## Rab GDP dissociation inhibitor (ANKRD16) in Sus scrofa [A0A8D0R752]

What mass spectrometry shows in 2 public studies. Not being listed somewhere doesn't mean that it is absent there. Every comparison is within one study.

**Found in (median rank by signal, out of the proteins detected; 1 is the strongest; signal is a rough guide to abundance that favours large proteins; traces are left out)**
- small intestine submucosa  rank 150 of 1300 (1 study)
- vocal fold  rank 190 of 1600 (1 study)
- heart  rank 360 of 1400 (1 study)